# LOC100802135 – (1->3)-beta-glucan endohydrolase in Glycine max

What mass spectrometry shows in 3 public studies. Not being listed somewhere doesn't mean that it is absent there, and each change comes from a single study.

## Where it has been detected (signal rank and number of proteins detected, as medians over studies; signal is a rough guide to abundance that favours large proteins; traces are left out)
* leaf | no. 1900 of 7200 (1 study)
* alternative protein food | no. 1600 of 4300 (1 study)
* root | no. 3600 of 5500 (1 study)

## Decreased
* roots including hypocotyl of 4-day-old soybean seedlings, cultivar Enrei | flooding (2 days) vs non-flooded, in wild type | 1.7× (n=3)